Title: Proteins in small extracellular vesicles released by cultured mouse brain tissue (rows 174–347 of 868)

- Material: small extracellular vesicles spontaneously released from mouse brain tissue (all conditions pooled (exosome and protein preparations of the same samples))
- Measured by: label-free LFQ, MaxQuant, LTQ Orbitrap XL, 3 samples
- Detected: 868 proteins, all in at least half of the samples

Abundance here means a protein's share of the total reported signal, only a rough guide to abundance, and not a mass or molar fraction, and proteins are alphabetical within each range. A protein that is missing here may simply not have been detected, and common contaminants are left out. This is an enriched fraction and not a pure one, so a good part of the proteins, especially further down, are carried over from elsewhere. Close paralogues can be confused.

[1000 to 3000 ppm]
symbol	accession	protein_name
Rps25	P62852	Small ribosomal subunit protein eS25

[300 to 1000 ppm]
gene	accession	protein
Aak1	Q3UHJ0	AP2-associated protein kinase 1
Actr1a	P61164	Alpha-centractin
Actr2	P61161	Actin-related protein 2
Actr3	Q99JY9	Actin-related protein 3
Adk	P55264	Adenosine kinase
Adss1	P28650	Adenylosuccinate synthetase isozyme 1
Aldh1l1	Q8R0Y6	Cytosolic 10-formyltetrahydrofolate dehydrogenase
Ap3b2	Q9JME5	AP-3 complex subunit beta-2
Arf5	P84084	ADP-ribosylation factor 5
Arpc4	P59999	Actin-related protein 2/3 complex subunit 4
Atic	Q9CWJ9	Bifunctional purine biosynthesis protein ATIC
Atp1a1	Q8VDN2	Sodium/potassium-transporting ATPase subunit alpha-1
Atp6v0a1	Q9Z1G4	V-type proton ATPase 116 kDa subunit a 1
Atp6v1e1	P50518	V-type proton ATPase subunit E 1
Atp6v1h	Q8BVE3	V-type proton ATPase subunit H
Bub3	Q9WVA3	Mitotic checkpoint protein BUB3
Cadps	Q80TJ1	Calcium-dependent secretion activator 1
Cap1	P40124	Adenylyl cyclase-associated protein 1
Capza2	P47754	F-actin-capping protein subunit alpha-2
Cd82	P40237	CD82 antigen
Cdk5	P49615	Cyclin-dependent kinase 5
Copa	Q8CIE6	Coatomer subunit alpha
Coro7	Q9D2V7	Coronin-7
Cs	Q9CZU6	Citrate synthase, mitochondrial
Cse1l	Q9ERK4	Exportin-2
Cyfip2	Q5SQX6	Cytoplasmic FMR1-interacting protein 2
Dars1	Q922B2	Aspartate--tRNA ligase, cytoplasmic
Dclk1	Q9JLM8	Serine/threonine-protein kinase DCLK1
Dctn1	O08788	Dynactin subunit 1
Dctn2	Q99KJ8	Dynactin subunit 2
Ddx1	Q91VR5	ATP-dependent RNA helicase DDX1
Diras2	Q5PR73	GTP-binding protein Di-Ras2
Dpysl4	O35098	Dihydropyrimidinase-related protein 4
Dusp3	Q9D7X3	Dual specificity protein phosphatase 3
Eif3b	Q8JZQ9	Eukaryotic translation initiation factor 3 subunit B
Eif3c	Q8R1B4	Eukaryotic translation initiation factor 3 subunit C
Eif3e	P60229	Eukaryotic translation initiation factor 3 subunit E
Eif3f	Q9DCH4	Eukaryotic translation initiation factor 3 subunit F
Eif3i	Q9QZD9	Eukaryotic translation initiation factor 3 subunit I
Eif3l	Q8QZY1	Eukaryotic translation initiation factor 3 subunit L
Eif4a2	P10630	Eukaryotic initiation factor 4A-II
Epb41l1	Q9Z2H5	Band 4.1-like protein 1
Epm2aip1	Q8VEH5	EPM2A-interacting protein 1
Eprs1	Q8CGC7	Bifunctional glutamate/proline--tRNA ligase
Fbxl16	A2RT62	F-box/LRR-repeat protein 16
Ftl1	P29391	Ferritin light chain 1
Gars1	Q9CZD3	Glycine--tRNA ligase
Gmps	Q3THK7	GMP synthase [glutamine-hydrolyzing]
Gnb5	P62881	Guanine nucleotide-binding protein subunit beta-5
Gpd1	P13707	Glycerol-3-phosphate dehydrogenase [NAD(+)], cytoplasmic
Gpm6b	P35803	Neuronal membrane glycoprotein M6-b
Gsk3b	Q9WV60	Glycogen synthase kinase-3 beta
H2ac7/H2ac8/H2ac6/…	C0HKE3	Histone H2A type 1-D
H4c1	P62806	Histone H4
Hnrnpc	Q9Z204	Heterogeneous nuclear ribonucleoproteins C1/C2
Hnrnph1	O35737	Heterogeneous nuclear ribonucleoprotein H
Hnrnpul2	Q00PI9	Heterogeneous nuclear ribonucleoprotein U-like protein 2
Hspa2	P17156	Heat shock-related 70 kDa protein 2
Hsph1	Q61699	Heat shock protein 105 kDa
Ilf2	Q9CXY6	Interleukin enhancer-binding factor 2
Ilf3	Q9Z1X4	Interleukin enhancer-binding factor 3
Lancl1	O89112	Glutathione S-transferase LANCL1
Lancl2	Q9JJK2	LanC-like protein 2
Ldha	P06151	L-lactate dehydrogenase A chain
Mapk3	Q63844	Mitogen-activated protein kinase 3
Mat2a	Q3THS6	S-adenosylmethionine synthase isoform type-2
Mat2b	Q99LB6	Methionine adenosyltransferase 2 subunit beta
Matr3	Q8K310	Matrin-3
Mdh1	P14152	Malate dehydrogenase, cytoplasmic
Mdh2	P08249	Malate dehydrogenase, mitochondrial
Mpp2	Q9WV34	MAGUK p55 subfamily member 2
Napb	P28663	Beta-soluble NSF attachment protein
Nckap1	P28660	Nck-associated protein 1
Ngef	Q8CHT1	Ephexin-1
Nono	Q99K48	Non-POU domain-containing octamer-binding protein
Npm1	Q61937	Nucleophosmin
Ogt	Q8CGY8	UDP-N-acetylglucosamine--peptide N-acetylglucosaminyltransferase 110 kDa subunit
Otub1	Q7TQI3	Ubiquitin thioesterase OTUB1
Pa2g4	P50580	Proliferation-associated protein 2G4
Pals2	Q9JLB0	Protein PALS2
Pfkl	P12382	ATP-dependent 6-phosphofructokinase, liver type
Pgm2l1	Q8CAA7	Glucose 1,6-bisphosphate synthase
Phf24	Q80TL4	PHD finger protein 24
Ppa1	Q9D819	Inorganic pyrophosphatase
Ppp1cb	P62141	Serine/threonine-protein phosphatase PP1-beta catalytic subunit
Ppp2r2a	Q6P1F6	Serine/threonine-protein phosphatase 2A 55 kDa regulatory subunit B alpha isoform
Psat1	Q99K85	Phosphoserine aminotransferase
Psd3	Q2PFD7	PH and SEC7 domain-containing protein 3
Psma1	Q9R1P4	Proteasome subunit alpha type-1
Psma3	O70435	Proteasome subunit alpha type-3
Psma5	Q9Z2U1	Proteasome subunit alpha type-5
Psma6	Q9QUM9	Proteasome subunit alpha type-6
Psma7	Q9Z2U0	Proteasome subunit alpha type-7
Psmb1	O09061	Proteasome subunit beta type-1
Psmb4	P99026	Proteasome subunit beta type-4
Psmb5	O55234	Proteasome subunit beta type-5
Psmb6	Q60692	Proteasome subunit beta type-6
Psmc2	P46471	26S proteasome regulatory subunit 7
Psmc3	O88685	26S proteasome regulatory subunit 6A
Psmc5	P62196	26S proteasome regulatory subunit 8
Psmd1	Q3TXS7	26S proteasome non-ATPase regulatory subunit 1
Psmd2	Q8VDM4	26S proteasome non-ATPase regulatory subunit 2
Psmd3	P14685	26S proteasome non-ATPase regulatory subunit 3
Ptpn5	P54830	Tyrosine-protein phosphatase non-receptor type 5
Pygm	Q9WUB3	Glycogen phosphorylase, muscle form
Rab11b/Rab11a	P46638	Ras-related protein Rab-11B
Rab1a	P62821	Ras-related protein Rab-1A
Rab2a	P53994	Ras-related protein Rab-2A
Rab5a	Q9CQD1	Ras-related protein Rab-5A
Rac1/Rac3/Rac2	P63001	Ras-related C3 botulinum toxin substrate 1
Rack1	P68040	Small ribosomal subunit protein RACK1
Rap1gds1	E9Q912	Rap1 GTPase-GDP dissociation stimulator 1
Rpl17	Q9CPR4	Large ribosomal subunit protein uL22
Rpl19	P84099	Large ribosomal subunit protein eL19
Rpl23	P62830	Large ribosomal subunit protein uL14
Rpl26	P61255	Large ribosomal subunit protein uL24
Rpl28	P41105	Large ribosomal subunit protein eL28
Rpl30	P62889	Large ribosomal subunit protein eL30
Rpl31	P62900	Large ribosomal subunit protein eL31
Rpl34	Q9D1R9	Large ribosomal subunit protein eL34
Rpl35a	O55142	Large ribosomal subunit protein eL33
Rpl36	P47964	Large ribosomal subunit protein eL36
Rpl5	P47962	Large ribosomal subunit protein uL18
Rpl9	P51410	Large ribosomal subunit protein uL6
Rplp1	P47955	Large ribosomal subunit protein P1
Rps15	P62843	Small ribosomal subunit protein uS19
Rps17	P63276	Small ribosomal subunit protein eS17
Rps20	P60867	Small ribosomal subunit protein uS10
Rps23	P62267	Small ribosomal subunit protein uS12
Rps24	P62849	Small ribosomal subunit protein eS24
Rps27a/Uba52/Ubb/…	P62983	Ubiquitin-ribosomal protein eS31 fusion protein
Rtcb	Q99LF4	RNA-splicing ligase RtcB homolog
Rtn1	Q7M6W1	Reticulon
Sec31a	Q3UPL0	Protein transport protein Sec31A
Septin7	O55131	Septin-7
Sf3b3	Q921M3	Splicing factor 3B subunit 3
Sfpq	Q8VIJ6	Splicing factor, proline- and glutamine-rich
Sirt2	Q8VDQ8	NAD-dependent protein deacetylase sirtuin-2
Slc1a3	P56564	Excitatory amino acid transporter 1
Snap25	P60879	Synaptosomal-associated protein 25
Snd1	Q78PY7	Staphylococcal nuclease domain-containing protein 1
Snrpd1	P62315	Small nuclear ribonucleoprotein Sm D1
Snrpd2	P62317	Small nuclear ribonucleoprotein Sm D2
Snrpd3	P62320	Small nuclear ribonucleoprotein Sm D3
Snrpe	P62305	Small nuclear ribonucleoprotein E
Spr	Q64105	Sepiapterin reductase
Sptbn2	Q68FG2	Spectrin beta chain
Srr	Q9QZX7	Serine racemase
Srsf1	Q6PDM2	Serine/arginine-rich splicing factor 1
Srsf2	Q62093	Serine/arginine-rich splicing factor 2
Srsf3	P84104	Serine/arginine-rich splicing factor 3
Ssb	P32067	Lupus La protein homolog
Stip1	Q60864	Stress-induced-phosphoprotein 1
Strn	O55106	Striatin
Stx1b	P61264	Syntaxin-1B
Syn2	Q64332	Synapsin-2
Syncrip	Q7TMK9	Heterogeneous nuclear ribonucleoprotein Q
Syngr3	Q8R191	Synaptogyrin-3
Syp	Q62277	Synaptophysin
Tardbp	Q921F2	TAR DNA-binding protein 43
Thy1	P01831	Thy-1 membrane glycoprotein
Tppp	Q7TQD2	Tubulin polymerization-promoting protein
Trim28	Q62318	Transcription intermediary factor 1-beta
Ube2o	Q6ZPJ3	(E3-independent) E2 ubiquitin-conjugating enzyme UBE2O
Uchl1	Q9R0P9	Ubiquitin carboxyl-terminal hydrolase isozyme L1
Usp5	P56399	Ubiquitin carboxyl-terminal hydrolase 5
Usp9x	P70398	Ubiquitin carboxyl-terminal hydrolase 9X
Vamp2/Vamp3	P63044	Vesicle-associated membrane protein 2
Vps35	Q9EQH3	Vacuolar protein sorting-associated protein 35
Vsnl1	P62761	Visinin-like protein 1
Wars1	P32921	Tryptophan--tRNA ligase, cytoplasmic
Ywhab	Q9CQV8	14-3-3 protein beta/alpha
Ywhaq	P68254	14-3-3 protein theta